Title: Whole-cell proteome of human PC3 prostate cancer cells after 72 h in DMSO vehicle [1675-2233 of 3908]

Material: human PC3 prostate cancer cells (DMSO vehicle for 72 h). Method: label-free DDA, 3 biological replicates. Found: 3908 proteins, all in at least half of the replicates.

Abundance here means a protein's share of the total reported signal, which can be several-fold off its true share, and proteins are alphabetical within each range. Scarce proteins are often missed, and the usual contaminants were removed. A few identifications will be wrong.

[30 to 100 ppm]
  AAK1
  AARS2
  ABCB7
  ACACA
  ACAD9
  ACIN1
  ACOT2
  ACOT8
  ACSL1
  ADAM10
  ADAM15
  ADISSP
  ADNP
  ADPGK
  AGFG1
  AGO2
  AK3
  AKR7A2
  ALDH4A1
  ALG1
  ANKRD17
  ANLN
  ARAF
  ARFGAP1
  ARFGAP2
  ARFGEF1
  ARHGEF1
  ARL6IP5
  ARMCX3
  ARPC3
  ASCC3
  ATG3
  ATG7
  ATOX1
  ATP5ME
  ATP6AP1
  ATP6AP2
  ATP6V0D1
  ATP6V1D
  ATP6V1E1
  ATPAF1
  BAG3
  BAIAP2
  BASP1
  BAZ1B
  BCAS2
  BCS1L
  BIRC6
  BLVRB
  BRAT1
  BRD4
  BTF3L4
  BUD31
  C11orf68
  C8orf82
  CALD1
  CAP2
  CAPG
  CARHSP1
  CAST
  CCN1
  CCNK
  CD2AP
  CD81
  CDA
  CDC42BPB
  CDC73
  CHCHD2
  CHCHD3
  CHID1
  CHM
  CIP2A
  CLASP1
  CLGN
  CLPB
  CLPTM1
  CLPTM1L
  CLPX
  CNBP
  CNN2
  CNOT9
  COASY
  COMMD9
  COMT
  COPS3
  COPZ1
  COX20
  CRABP2
  CRKL
  CSTF1
  CTNNBL1
  CTSA
  CTSZ
  CUL3
  CUL4B
  DARS2
  DCBLD2
  DCTN3
  DCXR
  DDX24
  DDX41
  DENR
  DFFA
  DHRS4
  DHX37
  DIP2B
  DLG5
  DLGAP5
  DNAJA3
  DNAJC13
  DNAJC7
  DNASE2
  DYNC1LI2
  DYNLRB1
  ECD
  EHHADH
  EIF2B3
  EIF2D
  ELOB
  EMC3
  EMC8
  ENSA
  EP400
  EPB41L2
  EPHX2
  EPS8L2
  ERGIC3
  EXD2
  EXOC4
  EXOC7
  EXOSC2
  EXOSC3
  EXOSC6
  EXOSC8
  F11R
  FAHD1
  FAM91A1
  FTO
  GALM
  GATAD2B
  GBA1
  GCA
  GET4
  GGCT
  GIGYF2
  GLRX5
  GNA13
  GNL1
  GNPAT
  GOLGB1
  GOLPH3
  GOLT1B
  GPATCH8
  GPX1
  GRN
  GSK3B
  GSS
  GSTM2
  GTF2F1
  GTF2F2
  GTF3C3
  GTF3C4
  GUK1
  GYS1
  H2AZ1
  HACL1
  HARS2
  HAX1
  HBS1L
  HDGFL2
  HMOX2
  HNRNPH2
  HSBP1
  HSP90AA4P
  HTATSF1
  IFT27
  IGBP1
  IK
  INTS1
  IPO11
  ISOC1
  ITCH
  ITPA
  JMJD6
  KDM2A
  L3HYPDH
  LANCL2
  LARP4
  LARP4B
  LBR
  LIPA
  LPCAT1
  LRRC20
  LRRC40
  LSG1
  LSM12
  LSM8
  LSS
  LUC7L3
  LYPLA1
  LYPLA2
  LZIC
  MACROD1
  MAGED2
  MAN2B1
  MAP2K1
  MAP2K2
  MAP4K4
  MAPK3
  MAPKAPK3
  MBD3
  MCAM
  MCCC2
  MCFD2
  MESD
  MET
  METAP2
  MFF
  MGAT2
  MIA3
  MPZL1
  MRPL11
  MRPL21
  MRPL28
  MRPL37
  MRPL4
  MRPL46
  MRPS18A
  MRPS35
  MRPS6
  MRPS9
  MRTO4
  MSMP
  MT-CO1
  MTA1
  MTARC1
  MTARC2
  MTHFD1L
  MTIF2
  MTOR
  MTX1
  MTX2
  MYH14
  MYO1E
  MYO5A
  NACC1
  NAE1
  NAPG
  NARS2
  NBAS
  NCAPD3
  NCOR2
  NCSTN
  NDC1
  NDUFA2
  NDUFA5
  NDUFA8
  NDUFAB1
  NDUFAF3
  NDUFB4
  NDUFS4
  NECAP2
  NFIX
  NFS1
  NHP2
  NIF3L1
  NKRF
  NMD3
  NME2P1
  NOL3
  NPM3
  NSUN5
  NTMT1
  NUCB1
  NUFIP2
  NUMB
  NUP188
  NUP214
  NUP35
  NUP37
  NUP54
  NUP62
  ORC3
  OSBPL8
  OSBPL9
  OSTF1
  OTUD6B
  OXCT1
  P4HA2
  PABPN1
  PACSIN2
  PACSIN3
  PAFAH1B1
  PAM16
  PANK4
  PAPSS2
  PARG
  PARVA
  PBDC1
  PBK
  PCMT1
  PDAP1
  PDCL3
  PDHX
  PDPR
  PDS5B
  PEA15
  PEF1
  PELO
  PFDN1
  PGM3
  PIGU
  PIR
  PITPNB
  PKN2
  PLAA
  PLAU
  PLCG1
  PLRG1
  PML
  PMVK
  PNKP
  PNN
  POLA2
  POLDIP2
  POLDIP3
  POLR1E
  POLR1G
  POLR2L
  POLRMT
  PON2
  PPIC
  PPIP5K2
  PPM1F
  PPOX
  PPP1R10
  PPP1R12A
  PPP1R8
  PPP2R2A
  PPP2R5D
  PPP4C
  PPP5C
  PREB
  PRIM2
  PRKCA
  PRPF3
  PRRC1
  PRRC2A
  PSME4
  PSMG1
  PSMG2
  PSPH
  PTGES2
  PTK2
  PTRH2
  PWP1
  PYCR3
  QKI
  RAB11FIP5
  RAB12
  RAB1B
  RAB34
  RAB35
  RAB3GAP1
  RAB9A
  RABIF
  RAD21
  RAI14
  RALA
  RALB
  RAP1GDS1
  RAP2B
  RBM10
  RBM17
  RBM27
  RBM42
  RBM8A
  RCN2
  RELA
  RER1
  RFC1
  RHOG
  RIF1
  RIN1
  RIOX1
  RMDN3
  RNASEH2A
  RNF114
  RP2
  RPA2
  RRAGC
  RRAS
  RRM2B
  RRP9
  RSU1
  RTF1
  S100A10
  SAP18
  SCAMP2
  SCRN1
  SCYL2
  SEC24B
  SEL1L
  SF3B5
  SFXN3
  SGPP1
  SHPK
  SIN3A
  SKIC2
  SKIC3
  SLC12A2
  SLC1A5
  SLC25A16
  SLC35A4
  SLC38A1
  SLC39A14
  SLCO4A1
  SMARCA5
  SMARCD2
  SMC4
  SMTN
  SMU1
  SMYD3
  SMYD5
  SNTB2
  SNX27
  SPCS2
  SRP19
  SRPRA
  STAM2
  STIM1
  STK39
  STX5
  STX7
  STXBP3
  SYMPK
  TAPBP
  TASOR
  TATDN1
  TBC1D10B
  TBCB
  TBL3
  TFB1M
  THEM6
  THG1L
  THOP1
  THUMPD1
  THUMPD3
  THYN1
  TIAL1
  TIMM50
  TIMM8B
  TIPRL
  TKFC
  TMEM70
  TNS3
  TOMM22
  TOP2A
  TPRKB
  TRAPPC5
  TRMT1
  TRMT61A
  TTC4
  TTI1
  TTLL12
  TUBAL3
  TUBB6
  TUBGCP2
  TXNL1
  TYMS
  UBE2D1
  UBQLN4
  UCHL3
  UCHL5
  UPF2
  USP7
  VAMP7
  VCPIP1
  VKORC1
  VPS11
  VPS16
  VPS45
  VPS51
  VPS53
  WASF2
  WASHC5
  WBP2
  WDR11
  WDR44
  WDR5
  WDR82
  WFS1
  XPNPEP1
  XPO4
  YARS2
  YES1
  YLPM1
  ZC3H15
  ZFAND1
  ZNF326
  ZNF638
  ZRANB2
  ZW10

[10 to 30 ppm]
  ACP6
  ANKRD13A
  ARFIP1
  BCAR1
  BPTF
  C2CD2
  CANT1
  CDIPT
  CHD8
  CLPP
  COMTD1
  DIDO1
  DNAJC8
  DR1
  DUSP12
  ECSIT
  EXOSC9
  FLAD1
  HMGCS1
  ILKAP
  LEMD2
  M6PR
  MISP
  MPV17L2
  MRPL34
  MRPL47
  MRPS26
  NCAPH
  NDUFAF2
  NIP7
  NOSIP
  NUDT2
  OGA
  PWP2
  RBM12B
  RIDA
  RO60
  RPAP1
  RPL19
  RPP40
  RRP15
  SDAD1
  SLC33A1
  SLC4A7
  SOD2
  SPTLC2
  SRBD1
  ST3GAL1
  SUPT5H
  TAP1
  TCIRG1
  THOC5
  TMEM109
  TXNDC9
  UBE3C
  YAP1